**Alkylglycerol diet and plasma lipids in female non-transgenic mice (rows 1–146 of 293)**

Healthy female non-transgenic mice ate either standard chow or chow with 1.5% alkylglycerols for 16 weeks, from 10 to 26 weeks of age. They were the control arm of a study on a transgenic dilated cardiomyopathy model. Alkylglycerols are 1-O-alkyl glycerol ethers that supply the ether backbone for ether phospholipids and plasmalogens, bypassing the peroxisomal steps of their synthesis. Plasma lipids were measured by targeted LC-MS/MS.

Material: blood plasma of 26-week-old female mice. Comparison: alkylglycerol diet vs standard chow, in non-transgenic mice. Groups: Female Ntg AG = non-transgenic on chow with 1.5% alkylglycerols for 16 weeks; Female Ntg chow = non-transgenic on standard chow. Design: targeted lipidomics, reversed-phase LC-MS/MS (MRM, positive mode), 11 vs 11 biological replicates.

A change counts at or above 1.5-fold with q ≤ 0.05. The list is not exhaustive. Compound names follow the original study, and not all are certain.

Of 510 compounds compared, 67 were higher and 226 lower in “Female Ntg AG” than in “Female Ntg chow”.

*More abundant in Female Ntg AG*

| molecule | fold | replicates agreeing |
| --- | --- | --- |
| PC O-18:0/22:6 | 25× | 11/11 |
| TG O-54:4 | 18× | 11/11 |
| PC P-18:0/22:5 | 18× | 11/11 |
| PC O-18:0/18:2 | 17× | 11/11 |
| TG O-50:2 | 16× | 11/11 |
| LPC O-18:0 | 15× | 11/11 |
| TG O-54:3 | 15× | 11/11 |
| TG O-52:2 | 14× | 11/11 |
| PE O-16:0/18:2 | 14× | 11/11 |
| PC O-16:0/20:3 | 12× | 11/11 |
| TG O-50:1 | 11× | 11/11 |
| PC O-34:2 | 11× | 11/11 |
| PE O-16:0/20:4 | 11× | 11/11 |
| PE O-18:1/18:2 | 10× | 11/11 |
| PC O-18:1/18:2 | 10× | 11/11 |
| PC O-18:0/20:4 | 10× | 11/11 |
| PC O-18:0/18:1 | 9.7× | 11/11 |
| PE O-18:1/22:6 | 8.2× | 11/11 |
| PE O-16:0/20:3 | 8× | 11/11 |
| PC O-16:0/22:6 | 7.8× | 11/11 |
| PE O-34:1 | 6.7× | 11/11 |
| PC O-18:1/18:1 | 6.7× | 11/11 |
| PE O-16:0/22:6 | 6.6× | 11/11 |
| LPC O-16:0 | 6.4× | 11/11 |
| PE O-36:5 | 6.2× | 11/11 |
| TG O-54:2 | 5.8× | 11/11 |
| PE O-38:5 | 5.6× | 11/11 |
| PC O-16:0/16:0 | 5.1× | 11/11 |
| PC O-36:5 | 4.7× | 11/11 |
| TG O-52:1 | 4.4× | 11/11 |
| PC O-42:7 | 4.3× | 11/11 |
| PC O-40:5 | 4.3× | 11/11 |
| PC O-40:7 | 4.3× | 11/11 |
| PC O-16:0/20:4 | 4.1× | 11/11 |
| PC O-34:1 | 3.5× | 11/11 |
| PC O-32:1 | 3.5× | 11/11 |
| PC P-18:1/18:1 | 3.5× | 11/11 |
| LPC O-18:1 | 3.5× | 11/11 |
| LPC P-18:1 | 3.5× | 11/11 |
| PC P-38:5 | 3.2× | 11/11 |
| PC P-36:3 | 3.2× | 11/11 |
| PC P-18:0/18:2 | 3.1× | 11/11 |
| PE O-16:0/22:4 | 3× | 11/11 |
| PE O-18:0/20:4 | 2.9× | 11/11 |
| PC P-18:1/22:6 | 2.9× | 11/11 |
| CE 18:2;O | 2.7× | 11/11 |
| PC P-42:5 | 2.6× | 11/11 |
| PC O-42:6 | 2.5× | 11/11 |
| PE O-18:0/22:6 | 2.4× | 11/11 |
| LPC O-20:0 | 2.4× | 11/11 |
| PC O-16:0/18:0 | 2.4× | 11/11 |
| PC P-18:0/22:6 | 2.4× | 11/11 |
| PC O-32:2 | 2.4× | 11/11 |
| PE P-16:0/18:3 | 2.1× | 10/11 |
| SM 37:1;O2 | 2× | 10/11 |
| PE P-18:1/22:6 | 2× | 9/11 |
| LPC O-22:1 | 1.9× | 11/11 |
| LPE P-18:1 | 1.9× | 10/11 |
| PE P-16:0/18:2 | 1.9× | 9/11 |
| PE P-16:0/20:3 | 1.8× | 10/11 |
| PC P-16:0/22:6 | 1.8× | 8/11 |
| PC O-38:5 | 1.8× | 11/11 |
| PE P-16:0/22:6 | 1.7× | 8/11 |
| PC O-34:4 | 1.7× | 11/11 |
| SM 41:0;O2 | 1.6× | 11/11 |
| TG O-52:0 | 1.6× | 10/11 |
| PS 38:3 | 1.5× | 9/11 |

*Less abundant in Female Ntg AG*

| molecule | fold | replicates agreeing |
| --- | --- | --- |
| PE P-20:0/18:2 | 6× | 11/11 |
| PE P-20:0/18:1 | 5.9× | 11/11 |
| PE P-20:0/20:4 | 4.5× | 11/11 |
| PC 44:12 | 4.2× | 11/11 |
| PC O-42:8 | 3.7× | 11/11 |
| PE P-20:0/22:6 | 3.7× | 11/11 |
| PE P-20:1/20:4 | 3.7× | 11/11 |
| DE 20:5 | 3.6× | 10/11 |
| PC 18:0_22:6 | 3.6× | 11/11 |
| TG 56:9 | 3.6× | 11/11 |
| SM 42:4 | 3.5× | 11/11 |
| PC 44:5 | 3.4× | 11/11 |
| PC 44:4 | 3.3× | 11/11 |
| PC 42:3 | 3.2× | 11/11 |
| SM 42:3 | 3.2× | 11/11 |
| PC 18:0_20:4 | 3.2× | 11/11 |
| CE 18:2 | 3.1× | 11/11 |
| PC 42:5 | 3.1× | 11/11 |
| PE P-20:1/22:6 | 3.1× | 11/11 |
| TG 58:10 | 3× | 11/11 |
| SM 19:1;O2/24:1 | 3× | 11/11 |
| CE 20:5 | 3× | 11/11 |
| PC 16:0_18:0 | 3× | 11/11 |
| TG 58:9 | 2.9× | 11/11 |
| PC 38:6 | 2.9× | 11/11 |
| PC P-20:0/20:4 | 2.9× | 11/11 |
| PC 18:0_22:5 or PC 20:1_20:4 | 2.9× | 11/11 |
| GM3 18:1;O2/22:0 | 2.9× | 9/11 |
| TG 50:4 | 2.8× | 10/11 |
| Cer 17:1;O2/24:1 | 2.8× | 11/11 |
| TG 54:7 | 2.8× | 10/11 |
| PC 18:0_22:5 | 2.8× | 11/11 |
| PC 42:10 | 2.8× | 11/11 |
| PC 40:8 | 2.8× | 11/11 |
| PC 33:0 | 2.8× | 11/11 |
| PG 36:2 | 2.8× | 11/11 |
| PC 42:2 | 2.7× | 11/11 |
| SM 40:3;O2 | 2.7× | 11/11 |
| PC 18:0_22:4 | 2.7× | 11/11 |
| SM 18:2;O2/24:0 | 2.7× | 11/11 |
| TG 56:8 | 2.7× | 9/11 |
| PC 18:2_18:2 | 2.7× | 11/11 |
| SM 18:2;O2/14:0 | 2.6× | 11/11 |
| PE 18:0_22:6 | 2.6× | 11/11 |
| SM 18:2;O2/22:0 | 2.6× | 11/11 |
| PC 42:4 | 2.6× | 11/11 |
| PE 16:1_18:2 | 2.6× | 10/11 |
| SM 16:1;O2/24:1 | 2.6× | 11/11 |
| PC 18:2_20:5 | 2.6× | 11/11 |
| PC 38:5 | 2.6× | 11/11 |
| CE 18:3 | 2.5× | 11/11 |
| DE 18:2 | 2.5× | 11/11 |
| PC 16:0_18:3 | 2.5× | 10/11 |
| SM 36:2;O2 | 2.5× | 11/11 |
| SM 44:3;O2 | 2.5× | 11/11 |
| SM 18:1;O2/24:1 | 2.5× | 11/11 |
| PC 42:9 | 2.5× | 11/11 |
| LPC 24:0 | 2.5× | 11/11 |
| PC 16:0_20:5 | 2.4× | 11/11 |
| PC 33:2 | 2.4× | 11/11 |
| SM 17:1;O2/14:0 | 2.4× | 11/11 |
| TG 54:6 | 2.4× | 10/11 |
| PC 15:0_20:4 | 2.4× | 11/11 |
| PC 42:6 | 2.3× | 11/11 |
| PE 16:0_18:3 | 2.3× | 10/11 |
| PC 18:1_18:2 | 2.3× | 11/11 |
| PC 17:0_20:4 | 2.3× | 11/11 |
| PI 18:1_18:2 | 2.3× | 11/11 |
| SM 18:2;O2/16:0 | 2.3× | 11/11 |
| PC 18:1_18:1 | 2.3× | 11/11 |
| Hex2Cer 18:1;O2/24:1 | 2.3× | 9/11 |
| PC 17:1_18:2 | 2.2× | 10/11 |
| PE 18:0_18:1 | 2.2× | 11/11 |
| PC 42:8 | 2.2× | 11/11 |
| PI 20:0_20:4 | 2.2× | 9/11 |
| PC 20:0_20:4 | 2.2× | 11/11 |
| Cer 17:1;O2/22:0 | 2.2× | 11/11 |
| PC 18:0_18:2 | 2.2× | 11/11 |
| PC 38:2 | 2.2× | 11/11 |

Ether lipids with 16:0, 18:0 and 18:1 alkyl chains rise most, including ether PC, PE, lyso-PC and TG O- species. Plasmalogens with 20:0 or 20:1 ether chains fall, as do several polyunsaturated cholesteryl esters and phosphatidylcholines, for example CE 18:2, CE 20:5 and PC 18:0_22:6.